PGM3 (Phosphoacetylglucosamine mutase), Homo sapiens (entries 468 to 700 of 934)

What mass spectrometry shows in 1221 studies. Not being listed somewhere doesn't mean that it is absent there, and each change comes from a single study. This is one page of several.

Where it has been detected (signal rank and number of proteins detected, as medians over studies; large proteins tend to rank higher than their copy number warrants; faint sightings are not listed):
C-28/I2 cells  #1600 of 3800 (1 study)
OMM2.5 cells  #1500 of 3400 (1 study)
prostate tumor xenograft  #990 of 1500 (1 study)
neurons  #1900 of 5800 (1 study)
SCC13 cells  #1700 of 4400 (1 study)
patient-derived tumoroids  #2100 of 6600 (1 study)
92-1 cells  #1400 of 2900 (1 study)
Huh7 xenograft tumor (Homo sapiens with Mus musculus)  #1700 of 4400 (1 study)
placenta  #1200 of 2100 (2 studies, 600 to 1700)
epidermis  #1300 of 2400 (2 studies, 1200 to 1300)
EOL-1 cells  #2000 of 5900 (1 study)
BE(2)-C cells  #1900 of 5400 (2 studies, 1800 to 2000)
THP-1 cells  #2000 of 5900 (13 studies, middle half 1700 to 2000)
LN-229 cells  #1400 of 2900 (1 study)
iPSC-derived neurons  #2100 of 6800 (6 studies, 1500 to 2600)
OPM-2 cells  #2400 of 8100 (1 study)
HFF cells infected with parasites (Toxoplasma gondii with Homo sapiens)  #1700 of 4000 (1 study)
pancreatic β-like cell spheroids  #1300 of 2400 (1 study)
A549 cells (Homo sapiens with Influenza B virus)  #1900 of 5300 (1 study)
pancreatic tumor epithelium  #1500 of 3200 (1 study)
MM6 cells  #2000 of 5900 (1 study)
oral squamous cell carcinoma  #1800 of 4600 (1 study)
stratum corneum  #1600 of 3500 (1 study)
MOLM-13 cells  #2300 of 7600 (2 studies, 2000 to 2600)
MKL-1 cells (Homo sapiens with Merkel cell polyomavirus)  #1700 of 3900 (1 study)
proximal tubular epithelial cells  #2100 of 6400 (1 study)
SK-HEP-1 cells  #1600 of 3600 (1 study)
OCI-AML2 cells  #1900 of 5200 (2 studies, 1600 to 2300)
AMO-1 cells  #1900 of 5300 (1 study)
kidney tubulointerstitium  #2200 of 6800 (1 study)
A549 cells (Homo sapiens with Influenza A virus)  #2300 of 7100 (4 studies, 1400 to 3400)
skin tumor  #2200 of 6500 (1 study)
U937 cells  #2000 of 5400 (6 studies, 1500 to 2600)
TEX cells  #2200 of 6800 (1 study)
2102Ep cells  #1500 of 3200 (1 study)
hippocampal graft (Homo sapiens with Mus musculus)  #2400 of 7600 (1 study)
neural stem cell spheroids  #1400 of 2600 (1 study)
T2 cells  #1900 of 4700 (1 study)
ventricular zone  #1400 of 2600 (1 study)
A549 cells (Homo sapiens with Simian adenovirus Y25 with Severe acute respiratory syndrome coronavirus 2)  #2200 of 6400 (1 study)
blastocyst  #2100 of 5800 (1 study)
astrocytes (Homo sapiens with Severe acute respiratory syndrome coronavirus 2)  #2100 of 5600 (1 study)
left atrial appendage  #1300 of 2200 (1 study)
HEK293T cells (Homo sapiens with Severe acute respiratory syndrome coronavirus 2)  #2000 of 5200 (1 study)
thoracic aorta  #2300 of 6800 (1 study)
premotor cortex  #1700 of 3700 (1 study)
brain organoids (Homo sapiens with Oropouche virus)  #2000 of 5200 (1 study)
Mono-Mac-6 cells  #2200 of 6000 (1 study)
HEL cells  #2100 of 5500 (1 study)
lymphoma cell lines  #2700 of 9100 (1 study)
kidney cortex  #2200 of 6200 (1 study)
left atrium  #2100 of 5300 (1 study)
heart left ventricle  #2300 of 6800 (2 studies, 1900 to 2800)
A549 cells (Homo sapiens with Severe acute respiratory syndrome coronavirus 2)  #1800 of 4100 (4 studies, 1700 to 2100)
KBM-7 cells  #2500 of 7500 (1 study)
JHOC-5 cells  #2400 of 6900 (2 studies, 830 to 3900)
jejunal enterocytes  #2200 of 6200 (1 study)
ChiPS4 cells  #1800 of 3900 (1 study)
aortic smooth muscle cells  #2100 of 5300 (1 study)
myocardium  #2200 of 6000 (1 study)
cardiac organoids  #2100 of 5200 (2 studies)
substantia nigra  #2000 of 5000 (2 studies, 1100 to 3000)
iPSC-derived macrophages  #1900 of 4500 (4 studies, 1600 to 2400)
LM3 cells  #2100 of 5300 (1 study)
low-grade serous ovarian cancer cells  #1700 of 3400 (1 study)
Huh7 cells (Homo sapiens with Dengue virus)  #1200 of 1800 (1 study)
Huh-7 Lunet cells  #1500 of 2700 (1 study)
OE19 cells  #1700 of 3200 (1 study)
SK-N-BE(2) cells (Homo sapiens with Human alphaherpesvirus 3)  #2200 of 5600 (1 study)
RD cells  #2600 of 7700 (2 studies, 2100 to 3000)
urothelial tumor cells  #1800 of 3700 (1 study)
skin  #1800 of 3600 (8 studies, middle half 1500 to 1900)
Panc 10.05 cells  #2200 of 5500 (1 study)
placental villi (Homo sapiens with Zika virus)  #1700 of 3200 (1 study)
meninges  #1600 of 3100 (1 study)
WM-266-4 cells  #1500 of 2500 (1 study)
THP-1 macrophages  #2100 of 4900 (7 studies, 850 to 2900)
cerebellum  #1800 of 3500 (4 studies, 1500 to 2700)
HPAC cells  #2300 of 6100 (1 study)
SET-2 cells  #2300 of 5900 (1 study)
right atrium  #2200 of 5200 (2 studies, 2100 to 2300)
dentate gyrus  #2100 of 4900 (1 study)
alveolar type 2 epithelial cells  #1500 of 2600 (1 study)
HMC3 cells  #2700 of 8100 (2 studies, 1100 to 4300)
SK-N-SH cells  #1700 of 3300 (1 study)
SQ20B cells  #1700 of 3200 (1 study)
iPSC-derived cardiomyocyte differentiation culture  #2000 of 4400 (1 study)
MOLT-4 cells  #2400 of 6100 (1 study)
HSMM-C3 cells  #1900 of 4100 (1 study)
H4 cells  #2200 of 5100 (1 study)
frontal cortex  #1900 of 4100 (3 studies, 1500 to 2300)
H441 cells  #2700 of 7700 (2 studies, 2600 to 2800)
HepaRG cells  #1400 of 2200 (3 studies, 1000 to 1500)
NCI-H23 cells  #2400 of 6100 (2 studies, 1800 to 2900)
neutrophils  #2200 of 5000 (1 study)
uterine fluid  #1500 of 2400 (1 study)
HPAF-II cells  #2100 of 4900 (1 study)
astrocytes (Homo sapiens with Human immunodeficiency virus 1 with Severe acute respiratory syndrome coronavirus 2)  #2300 of 5600 (1 study)
dermis  #1500 of 2500 (2 studies, 1300 to 1800)
macrophages  #1900 of 3600 (2 studies, 1100 to 2600)
UPMM3 cells  #1800 of 3200 (1 study)
olfactory mucosa  #1800 of 3300 (1 study)
KM12 cells  #2300 of 5500 (2 studies, 1600 to 3000)
glioblastoma tumor  #1700 of 3100 (1 study)
ascending colon  #1500 of 2300 (1 study)
monocyte-derived macrophages  #2400 of 5800 (5 studies, 660 to 4200)
interventricular septum  #2300 of 5400 (1 study)
placental villi  #1800 of 3200 (1 study)
prostate cancer cells  #2900 of 8400 (2 studies, 1400 to 4400)
SK-N-BE(2)-C cells  #2200 of 4700 (1 study)
urinary bladder  #2200 of 4600 (1 study)
THP-1 cells (Homo sapiens with Semliki Forest virus)  #2200 of 4900 (1 study)
meningioma  #1500 of 2100 (1 study)
UPMM2 cells  #1800 of 3000 (1 study)
jejunal enteroids  #2600 of 6700 (1 study)
LP-1 cells  #2900 of 8100 (1 study)
LUHMES cells  #2200 of 4700 (2 studies, 1600 to 2900)
jejunal mucosa  #2600 of 6400 (1 study)
prostate tumor orthograft (Homo sapiens with Mus musculus)  #1800 of 3000 (1 study)
SEM cells  #2900 of 8100 (1 study)
epithelial cells  #1700 of 2900 (1 study)
skull  #2100 of 4200 (2 studies, 1900 to 2300)
gingival crevicular fluid (Homo sapiens with microbial community)  #1600 of 2500 (1 study)
diffuse intrinsic pontine glioma cells  #2000 of 3800 (1 study)
HCT-15 cells  #2500 of 5900 (2 studies, 880 to 4100)
ACHN cells  #1900 of 3400 (1 study)
sonicate fluid  #1700 of 2700 (1 study)
soleus muscle  #2200 of 4700 (2 studies, 1900 to 2600)
UT-7 cells  #2500 of 5900 (1 study)
ReN-derived astrocytes  #1600 of 2300 (1 study)
HEL92.1.7 cells  #2500 of 5800 (1 study)
MO3.13 cells  #1700 of 2600 (2 studies, 1300 to 2100)
NLF cells  #2000 of 3600 (1 study)
skeletal muscle  #2100 of 4200 (5 studies, 930 to 2800)
iPSC-derived microglia  #2700 of 6700 (2 studies, 2500 to 2900)
RS4;11 cells  #2500 of 5800 (1 study)
BxPC-3 cells  #1600 of 2400 (1 study)
GP2d cells  #2600 of 6200 (1 study)
left ventricle  #2400 of 5000 (5 studies, 1500 to 3200)
epidermis of skin equivalent  #2000 of 3700 (1 study)
intestine  #1700 of 2600 (1 study)
right ventricle myocardium  #1700 of 2600 (1 study)
UMRC-2 cells  #1600 of 2400 (1 study)
OV81.2 cells  #2800 of 7200 (1 study)
intrahepatic cholangiocarcinoma cell lines  #1700 of 2700 (1 study)
WaGa cells (Homo sapiens with Merkel cell polyomavirus)  #2200 of 4200 (1 study)
NB4 cells  #2600 of 6000 (1 study)
HGEK-16 gingival keratinocytes (Homo sapiens with Aggregatibacter actinomycetemcomitans)  #1900 of 3300 (1 study)
DU145 cells  #2700 of 6200 (2 studies, 2500 to 2800)
monocyte-derived mature dendritic cells (Homo sapiens with Human alphaherpesvirus 1)  #2100 of 3900 (1 study)
EA.hy926 cells  #3000 of 7900 (2 studies, 2600 to 3500)
LNCaP AI cells  #2800 of 6700 (1 study)
OCI-Ly1 cells  #3100 of 7900 (1 study)
frontal lobe  #1900 of 2900 (1 study)
colon submucosa/wall  #1900 of 3000 (1 study)
Hs 766T cells  #1800 of 2700 (1 study)
HGEK-16 gingival keratinocytes (Homo sapiens with Aggregatibacter aphrophilus)  #2000 of 3300 (1 study)
anterior lens capsule  #2600 of 5500 (1 study)
kidney  #2300 of 4500 (3 studies, 1700 to 3100)
PeTa cells  #2100 of 3700 (1 study)
pelvis bone marrow  #2600 of 5500 (1 study)
NT2-D1 cells  #2400 of 4800 (1 study)
pancreatic cancer cells  #2800 of 6300 (3 studies, 2700 to 3800)
Kasumi-1 cells  #2300 of 4300 (2 studies, 1800 to 2900)
KG-1a cells  #2700 of 6000 (1 study)
vertebra  #2700 of 5700 (1 study)
ML-2 cells  #2700 of 5800 (1 study)
imBMEP-A cells  #2100 of 3500 (1 study)
EBC-1 cells  #3000 of 7100 (1 study)
KG-1 cells  #2800 of 6000 (1 study)
H4 neuroglioma cells  #2100 of 3500 (1 study)
BT40 cells  #2400 of 4600 (1 study)
Capan-2 cells  #2500 of 4900 (1 study)
KYSE-270 cells  #3300 of 8300 (1 study)
mature monocyte-derived dendritic cells  #2200 of 3800 (1 study)
A375R cells  #2700 of 5600 (1 study)
H1792 cells  #2000 of 2900 (1 study)
SW48 cells  #2100 of 3400 (1 study)
PSN1 cells  #3400 of 8900 (1 study)
CD8+ CAR-T cells  #2900 of 6400 (1 study)
CD34+ hematopoietic stem/progenitor cells  #3100 of 7000 (1 study)
mature monocyte-derived dendritic cells (Homo sapiens with human herpesvirus 1)  #2200 of 3800 (1 study)
paraganglioma  #2200 of 3500 (1 study)
MEG-01 cells  #3200 of 7300 (2 studies, 3100 to 3200)
MV4-11 cells  #3100 of 7000 (4 studies, 2800 to 3700)
skull bone marrow  #2500 of 4300 (1 study)
NBL-S cells  #2300 of 3900 (1 study)
A549 cells (Homo sapiens with Human adenovirus C serotype 5)  #2800 of 5600 (1 study)
ileum  #2200 of 3500 (1 study)
pancreatic cancer cell lines  #2200 of 3500 (1 study)
HL-60 cells  #2900 of 5800 (2 studies, 2600 to 3200)
B cells  #2600 of 4900 (2 studies, 1600 to 3700)
HGEK-16 gingival keratinocytes (Homo sapiens with Aggregatibacter aphrophilus with Aggregatibacter actinomycetemcomitans)  #2200 of 3300 (1 study)
heart  #2500 of 4200 (1 study)
SKM-1 cells  #3000 of 6000 (1 study)
kidney organoids  #2400 of 3800 (2 studies, 2300 to 2400)
451Lu cells  #2400 of 4000 (1 study)
skin-derived mast cells  #2500 of 4100 (1 study)
OVCAR-3 cells  #3600 of 8700 (2 studies, 2500 to 4700)
RC-K8 cells  #3400 of 7800 (1 study)
IMR-32 cells  #2200 of 3200 (1 study)
mammary xenograft tumor (Homo sapiens with Mus musculus)  #3500 of 8100 (1 study)
SK-MEL-239 cells  #2700 of 4700 (1 study)
occipital cortex  #2400 of 3800 (1 study)
honeycomb cyst airway  #2300 of 3500 (1 study)
temporal cortex  #2800 of 4800 (2 studies, 2500 to 3000)
adrenal gland  #3200 of 6300 (3 studies, 2200 to 4100)
monocyte-derived mature dendritic cells  #2500 of 3900 (1 study)
teratoma  #2400 of 3400 (1 study)
PLB-985 cells  #3100 of 5900 (1 study)
RH36 cells  #2600 of 4300 (1 study)
monocyte-derived mature dendritic cells (Homo sapiens with Human alphaherpesvirus 2)  #2500 of 3900 (1 study)
Jurkat cells  #3500 of 7500 (9 studies, middle half 3300 to 3800)
mobilized peripheral blood CD34+ cells  #3800 of 8300 (1 study)
craniopharyngioma  #3000 of 5300 (1 study)
OCI-AML3 cells  #3300 of 6000 (1 study)
CD4+ CAR-T cells  #3000 of 5100 (1 study)
JeKo-1 cells  #3200 of 5500 (1 study)
ME-1 cells  #3200 of 5800 (1 study)
peripheral blood leukocytes  #2700 of 4100 (1 study)
OCI-AML5 cells  #3300 of 5900 (1 study)
acute myeloid leukemia cells  #2800 of 4300 (1 study)
blood neutrophils  #2800 of 4200 (4 studies, 1200 to 3200)
143B cells  #2900 of 4500 (1 study)
peripheral blood leukemia cells  #3300 of 5600 (1 study)
pelvis  #3200 of 5400 (1 study)
tumor-associated macrophages  #3000 of 4700 (2 studies, 1400 to 4700)
PEO1 cells  #3600 of 6300 (1 study)
tonsil  #3400 of 5000 (1 study)
peripheral blood mononuclear cells  #3900 of 6300 (3 studies, 3300 to 4600)
Flp-In T-REx 293 cells  #4600 of 8300 (1 study)
T-ALL cells  #4600 of 7500 (1 study)
leukemic stem/progenitor cells  #4700 of 7800 (1 study)